Title: Q8SCS7 (Thymidylate synthase), Pseudomonas phage phiKZ

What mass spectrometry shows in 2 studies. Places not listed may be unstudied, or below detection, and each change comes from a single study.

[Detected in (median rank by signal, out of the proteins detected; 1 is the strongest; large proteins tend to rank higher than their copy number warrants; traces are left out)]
- cultured cells (Pseudomonas aeruginosa with Pseudomonas phage phiKZ) — #300 of 3000 (2 studies, 67 to 530)

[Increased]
- Pseudomonas aeruginosa cells grown in culture; phiKZ infection (5 min) vs uninfected, without Juk: 7.1x (n=3)

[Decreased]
- Pseudomonas aeruginosa cells grown in culture; Juk-expressing vs Juk-lacking cells, both infected with phiKZ for 5 min: 4.9x (n=3)